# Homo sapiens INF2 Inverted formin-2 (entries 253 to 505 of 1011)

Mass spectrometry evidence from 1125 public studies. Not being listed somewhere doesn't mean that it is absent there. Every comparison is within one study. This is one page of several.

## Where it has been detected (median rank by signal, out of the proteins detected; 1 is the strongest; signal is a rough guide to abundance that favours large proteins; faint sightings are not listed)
  HFF-1 cells  #1300 of 4700 (4 studies, 1000 to 2600)
  microglia  #1600 of 7200 (1 study)
  mature monocyte-derived dendritic cells  #1100 of 3800 (1 study)
  monocyte-derived mature dendritic cells (Homo sapiens with Human alphaherpesvirus 1)  #1200 of 3900 (1 study)
  ARPE-19 cells  #1500 of 6600 (2 studies, 720 to 2300)
  MEL202 R625G-DEG cells  #1700 of 7900 (1 study)
  midbrain organoids  #1500 of 6300 (1 study)
  anterior lens capsule  #1400 of 5500 (1 study)
  WM239A cells  #1600 of 7200 (1 study)
  OKF6/TERT1 cells  #1200 of 4100 (1 study)
  intestine  #950 of 2600 (1 study)
  intrahepatic cholangiocarcinoma cell lines  #960 of 2700 (1 study)
  brain endothelial cells  #1700 of 8500 (1 study)
  podocytes  #970 of 2700 (2 studies, 930 to 1000)
  tumor pericytes  #1400 of 5600 (1 study)
  BLM cells  #1700 of 7700 (1 study)
  NCI-H292 cells  #850 of 2000 (1 study)
  RS4;11 cells  #1400 of 5800 (1 study)
  pancreatic tumor  #1300 of 5100 (4 studies, 950 to 1700)
  cerebral cortex  #1400 of 5500 (4 studies, 1200 to 2200)
  kidney organoids  #1200 of 4200 (1 study)
  mature monocyte-derived dendritic cells (Homo sapiens with human herpesvirus 2)  #1200 of 3800 (1 study)
  HT-1080 cells  #1300 of 5000 (5 studies, 830 to 2200)
  KURAMOCHI cells  #1400 of 5100 (1 study)
  ABC-1 cells  #1100 of 3300 (1 study)
  HUVEC-CS cells  #1500 of 5900 (1 study)
  kidney cortex  #1500 of 6200 (1 study)
  fibroblasts (Homo sapiens with Human betaherpesvirus 5)  #1600 of 6900 (1 study)
  articular chondrocytes  #1600 of 7200 (1 study)
  SEM cells  #1700 of 8100 (1 study)
  pelvis bone marrow  #1400 of 5500 (1 study)
  trophectoderm stem cells  #1100 of 3000 (1 study)
  PC-3 cells  #1500 of 5800 (10 studies, middle half 1200 to 1800)
  lymph node perfusate  #740 of 1500 (1 study)
  HT-29 cells  #1600 of 7100 (6 studies, 160 to 2200)
  colon organoids  #1100 of 3300 (3 studies, 420 to 1500)
  A-498 cells  #1400 of 5300 (2 studies, 1300 to 1600)
  breast  #1500 of 5900 (3 studies, 1400 to 2800)
  iPSC-derived macrophages  #1300 of 4500 (4 studies, 890 to 1900)
  brainstem  #1200 of 4000 (1 study)
  RPTEC/TERT1 cells  #1100 of 3300 (2 studies)
  dermal microvascular endothelial cells  #1600 of 6700 (2 studies, 620 to 2600)
  SW1710 cells  #990 of 2500 (1 study)
  bronchial epithelial cells  #1200 of 3700 (3 studies, 840 to 1300)
  brain microvascular endothelial cells  #1400 of 4900 (5 studies, 1200 to 1900)
  A431 cells  #1800 of 8000 (2 studies, 1400 to 2200)
  sonicate fluid  #1000 of 2700 (1 study)
  LS174T cells  #1400 of 4700 (2 studies, 1200 to 1500)
  fibroblasts  #1500 of 5700 (6 studies, 620 to 2900)
  JHOC-5 cells  #1600 of 6900 (2 studies, 1300 to 2000)
  cultured cancer cells  #1800 of 8300 (1 study)
  menstrual blood-derived mesenchymal stem cells  #710 of 1300 (1 study)
  visceral adipose tissue  #970 of 2400 (2 studies, 960 to 980)
  iPSC-derived astrocytes  #1700 of 6800 (4 studies, 1300 to 2400)
  CHME3 cells  #1200 of 3800 (1 study)
  transplanted colon organoids  #1400 of 4700 (1 study)
  OE33 cells  #1400 of 4600 (2 studies, 1200 to 1500)
  pleura  #1500 of 5500 (1 study)
  MCF7-TR cells  #1100 of 3100 (1 study)
  lung  #1400 of 4700 (7 studies, 630 to 2300)
  SUIT-2 cells  #970 of 2300 (2 studies, 840 to 1100)
  WPMY-1 cells  #1100 of 3100 (1 study)
  D283 Med cells  #2000 of 9600 (1 study)
  WI-38 cells  #1000 of 2500 (1 study)
  HepaRG cells  #990 of 2400 (1 study)
  NCI-H1975 cells  #1500 of 5500 (2 studies, 510 to 2500)
  thyroid gland  #1300 of 4100 (2 studies, 640 to 2000)
  monocyte-derived macrophages  #1300 of 4300 (9 studies, middle half 1100 to 1800)
  colon  #1400 of 4400 (6 studies, 580 to 2600)
  KM12C cells  #1700 of 6800 (1 study)
  MRC-5 cells  #1400 of 4700 (2 studies, 370 to 2400)
  RCC4 cells  #1600 of 6300 (1 study)
  monocyte-derived mature dendritic cells  #1300 of 3900 (1 study)
  SK-N-BE(2) cells (Homo sapiens with Human alphaherpesvirus 3)  #1500 of 5600 (1 study)
  hippocampus  #1300 of 4200 (3 studies, 1000 to 2200)
  tumor  #1600 of 6200 (1 study)
  dermal fibroblasts  #1500 of 5300 (10 studies, middle half 990 to 1900)
  monocyte-derived mature dendritic cells (Homo sapiens with Human alphaherpesvirus 2)  #1300 of 3900 (1 study)
  PNT1A cells  #1500 of 5300 (1 study)
  NLF cells  #1300 of 3600 (1 study)
  kidney tubules  #1500 of 5000 (1 study)
  UPMM3 cells  #1200 of 3200 (1 study)
  U2OS cells  #1700 of 6500 (14 studies, middle half 1400 to 2400)
  SW480 cells  #1700 of 6500 (9 studies, middle half 1100 to 2100)
  T47D cells  #1500 of 5200 (6 studies, 1000 to 2800)
  cultured adipocytes  #1700 of 6000 (1 study)
  myotubes  #1100 of 2500 (3 studies, 970 to 2400)
  olfactory neuroepithelial cells  #1200 of 2900 (1 study)
  CA1 region of hippocampus  #1600 of 5300 (1 study)
  pancreatic neuroendocrine neoplasm  #1800 of 7000 (1 study)
  NALM-6 cells  #2000 of 8100 (1 study)
  MFM223 and MDA-MB-231 cells  #1800 of 6900 (1 study)
  THP-1 macrophages  #1500 of 4900 (7 studies, 540 to 2800)
  Mono-Mac-6 cells  #1700 of 6000 (1 study)
  H4 neuroglioma cells  #1300 of 3500 (1 study)
  liver metastasis  #1800 of 7000 (1 study)
  CD4+ T cells  #1900 of 7700 (2 studies, 1600 to 2200)
  IMR-90 cells  #1900 of 7500 (1 study)
  HMC3 cells  #2000 of 8100 (2 studies, 1700 to 2200)
  keratinocytes  #1400 of 4100 (6 studies, 740 to 2100)
  thoracic aorta  #1800 of 6800 (1 study)
  thrombus  #920 of 1800 (2 studies, 690 to 1200)
  hESC-derived organoids  #1900 of 7200 (1 study)
  bone marrow stromal cells  #1200 of 2800 (2 studies, 990 to 1400)
  epithelium overlying fibroblastic foci  #1100 of 2500 (1 study)
  BT-20 cells  #1700 of 6000 (2 studies, 980 to 2500)
  22Rv1 cells  #1700 of 6000 (3 studies, 420 to 3400)
  SW48 cells  #1300 of 3400 (1 study)
  KG-1 cells  #1700 of 6000 (1 study)
  Hs 578T cells  #1700 of 5600 (2 studies, 1400 to 1900)
  HCA2 fibroblasts  #990 of 2000 (1 study)
  embryoid bodies  #1900 of 7200 (1 study)
  bile duct  #1500 of 4600 (1 study)
  DU145 cells  #1800 of 6200 (2 studies, 1300 to 2300)
  skull bone marrow  #1500 of 4300 (1 study)
  Huh1 cells  #1700 of 5900 (2 studies, 760 to 2700)
  neuroepithelial stem cells  #1300 of 3200 (1 study)
  sensorimotor cortex  #1300 of 3200 (1 study)
  PC-3 and PC-3M cells  #1200 of 2600 (1 study)
  liver  #1600 of 4700 (17 studies, middle half 1400 to 2300)
  U251 cells  #1700 of 5400 (3 studies, 1600 to 2300)
  786-O cells  #1000 of 1900 (2 studies, 790 to 1200)
  subcutaneous adipose tissue  #1400 of 3900 (3 studies, 880 to 2100)
  SNU-387 cells  #1800 of 6300 (2 studies, 1700 to 2000)
  duodenum  #790 of 1200 (1 study)
  JJN-3 cells  #2100 of 8400 (1 study)
  umbilical vein endothelial cells  #1700 of 5600 (4 studies, 1600 to 2900)
  SET-2 cells  #1800 of 5900 (1 study)
  colorectal adenoma  #1700 of 5200 (2 studies, 1300 to 2100)
  MD55A3 cells  #2100 of 7700 (1 study)
  tonsil  #1700 of 5000 (1 study)
  carotid atherosclerotic plaque  #1600 of 4400 (1 study)
  osteosarcoma cells  #2000 of 7100 (1 study)
  carotid artery  #1100 of 2200 (1 study)
  ileum  #1400 of 3500 (1 study)
  cholangiocytes  #2000 of 7500 (1 study)
  WaGa cells (Homo sapiens with Merkel cell polyomavirus)  #1500 of 4200 (1 study)
  MM6 cells  #1800 of 5900 (1 study)
  exocrine pancreas parenchyma  #1800 of 5900 (1 study)
  MKN cells  #1100 of 2200 (1 study)
  metastatic tumor  #1100 of 2100 (1 study)
  OVCAR-3 cells  #2200 of 8700 (2 studies, 1200 to 3200)
  aortic smooth muscle cells  #1700 of 5300 (1 study)
  MDA-MB-435 cells  #1100 of 2000 (1 study)
  MelJuSo cells  #1700 of 5000 (2 studies, 1600 to 1800)
  Kasumi-1 cells  #1700 of 5000 (2 studies, 1500 to 1900)
  epidermal keratinocytes  #1400 of 3400 (2 studies, 590 to 2200)
  KBM-7 cells  #2100 of 7500 (1 study)
  HSMM-C3 cells  #1600 of 4100 (1 study)
  HFE cells  #1000 of 1700 (1 study)
  mitral valve  #1300 of 3000 (1 study)
  SiHa cells (Homo sapiens with Human papillomavirus type 16)  #1500 of 3900 (1 study)
  HFF-1 cells (Homo sapiens with Monkeypox virus)  #1400 of 3000 (1 study)
  BeWo b30 cells  #1600 of 4000 (1 study)
  HPDE cells  #1200 of 2500 (1 study)
  brain  #1600 of 4500 (4 studies, 1300 to 2200)
  DKFZ-BT40 cells  #1900 of 5600 (1 study)
  ovarian tumor  #2100 of 7300 (3 studies, 1600 to 3100)
  KM12SM cells  #2000 of 6700 (1 study)
  colorectal tumor  #1600 of 4000 (5 studies, 1000 to 2400)
  dermis  #1200 of 2500 (2 studies, 730 to 1800)
  MKL-1 cells (Homo sapiens with Merkel cell polyomavirus)  #1600 of 3900 (1 study)
  CHP-212 cells  #1100 of 1900 (1 study)
  placenta  #1000 of 1600 (1 study)
  mural thrombus  #1000 of 1700 (1 study)
  breast tumor  #1600 of 4100 (7 studies, 1200 to 2000)
  monocytes  #1400 of 3000 (1 study)
  SGBS preadipocytes  #1300 of 2600 (1 study)
  U937 cells  #1900 of 5800 (5 studies, 1300 to 3700)
  PL45 cells  #1300 of 2500 (1 study)
  occipital artery  #1600 of 4200 (1 study)
  lung adenocarcinoma cells  #2100 of 7100 (2 studies, 850 to 3400)
  A1847 cells  #1700 of 4400 (1 study)
  MO3.13 cells  #1300 of 2600 (2 studies, 820 to 1800)
  infrarenal aorta  #1200 of 2300 (1 study)
  iPSC-derived cardioids  #1700 of 4600 (1 study)
  H1299 cells  #2200 of 7300 (3 studies, 2000 to 2500)
  KCNR cells  #2400 of 8700 (1 study)
  prostate tumor orthograft (Homo sapiens with Mus musculus)  #1400 of 3100 (1 study)
  HPNE cells  #1800 of 4900 (1 study)
  breast cell lines  #1300 of 2300 (1 study)
  granulosa cells  #1900 of 5200 (2 studies, 1400 to 2300)
  Caco-2 cells  #2000 of 6000 (4 studies, 1600 to 2300)
  OE19 cells  #1500 of 3200 (1 study)
  JSQ-3 cells  #1500 of 3300 (1 study)
  pancreatic duct-like organoids  #1900 of 5200 (2 studies, 1800 to 2000)
  urinary bladder  #1800 of 4600 (1 study)
  Ishikawa cells  #1900 of 5400 (2 studies, 1300 to 2600)
  motor cortex  #1500 of 3000 (1 study)
  meninges  #1500 of 3100 (1 study)
  DAOY cells  #2000 of 5900 (2 studies, 2000 to 2100)
  middle temporal gyrus  #1500 of 3200 (1 study)
  astrocytes  #1700 of 4000 (3 studies, 1000 to 2500)
  neuroblastoma cells  #1600 of 3800 (1 study)
  NCH82 cells  #1400 of 2600 (1 study)
  bronchoalveolar lavage fluid  #1800 of 4600 (1 study)
  hepatocyte spheroids  #1500 of 3200 (3 studies, 1200 to 1600)
  stem cell-derived cardiomyocyte aggregates  #1700 of 4000 (1 study)
  HCT-15 cells  #2000 of 5400 (1 study)
  monocyte-derived dendritic cells  #1300 of 2100 (1 study)
  Mast97 cells  #2500 of 8700 (1 study)
  proximal tubular epithelial cells  #2200 of 6400 (1 study)
  ACHN cells  #1600 of 3400 (1 study)
  SK-MEL-147 cells  #2400 of 8000 (1 study)
  SK-N-BE(2) cells  #2200 of 6600 (2 studies, 1400 to 3000)
  differentiated neurons  #1600 of 3200 (1 study)
  PeTa cells  #1700 of 3700 (1 study)
  ALL-SIL cells  #1600 of 3300 (1 study)
  HFF cells infected with parasites (Toxoplasma gondii with Homo sapiens)  #1800 of 4000 (1 study)
  LN-229 cells  #1500 of 2900 (1 study)
  OVCAR-8 cells  #2200 of 6300 (2 studies, 1500 to 2900)
  paraganglioma  #1600 of 3500 (1 study)
  H460 cells  #1500 of 3000 (1 study)
  Caco-2 cells (Homo sapiens with Severe acute respiratory syndrome coronavirus 2)  #2000 of 5100 (4 studies, 910 to 2900)
  T-REx-293 cells  #2400 of 7100 (2 studies, 1700 to 3000)
  HMy2.C1R cells  #2500 of 7700 (1 study)
  glioblastoma tumor  #1600 of 3100 (1 study)
  HK-2 cells (Homo sapiens with Severe acute respiratory syndrome coronavirus 2)  #1800 of 4300 (1 study)
  melanoma  #2400 of 7300 (3 studies, 1400 to 3400)
  substantia nigra  #2000 of 5000 (2 studies, 1300 to 2700)
  vertebra  #2100 of 5700 (1 study)
  heart left ventricle  #2300 of 6800 (2 studies, 2000 to 2600)
  UM-UC-3 cells  #1800 of 4100 (2 studies, 1100 to 2600)
  circulating osteoprogenitor cells  #1500 of 2900 (1 study)
  Ewing sarcoma cells  #2500 of 7300 (1 study)
  BEAS-2B cells  #2100 of 5100 (2 studies, 1200 to 3000)
  NT2-D1 cells  #2000 of 4800 (1 study)
  hepatocytes  #1800 of 4100 (7 studies, 1400 to 2600)
  TEX cells  #2400 of 6800 (1 study)
  IGROV1 cells  #2100 of 5200 (1 study)
  brown adipocytes  #1600 of 3100 (1 study)
  medulloblastoma tumor  #2600 of 8300 (1 study)
  OCI-AML5 cells  #2200 of 5900 (1 study)
  H226 cells  #1600 of 3100 (1 study)
  THP-1 cells  #2200 of 5500 (14 studies, middle half 1600 to 2700)
  HEL92.1.7 cells  #2200 of 5800 (1 study)
  glioma stem cells  #2400 of 7000 (3 studies, 1800 to 2500)
  Caki-2 cells  #1700 of 3300 (1 study)
  OPM-2 cells  #2600 of 8100 (1 study)
  Huh7 cells  #2500 of 7500 (8 studies, middle half 2400 to 3100)
  iPSC-derived cardiomyocytes  #2300 of 6200 (5 studies, 2100 to 4100)
  HSB-2 cells  #1700 of 3300 (1 study)
  SK-HEP-1 cells  #1800 of 3600 (1 study)
  iPSC-derived retinal pigment epithelium  #2600 of 7600 (1 study)
  medulloblastoma  #2600 of 7700 (2 studies)
  HMEC-1 cells  #1700 of 3300 (1 study)
  ovarian carcinoma  #2000 of 4400 (1 study)
  cardiac fibroblasts  #1700 of 3200 (2 studies, 920 to 2500)
  RKO cells  #2300 of 5900 (7 studies, 590 to 3800)
  cancer cell lines  #2500 of 6900 (2 studies, 400 to 4600)
  LNCaP cells  #2400 of 6300 (5 studies, 2200 to 4500)
  AC16 cells (Homo sapiens with Severe acute respiratory syndrome coronavirus 2)  #2000 of 4400 (1 study)
  HCT116 cells  #2300 of 5700 (28 studies, middle half 2000 to 3000)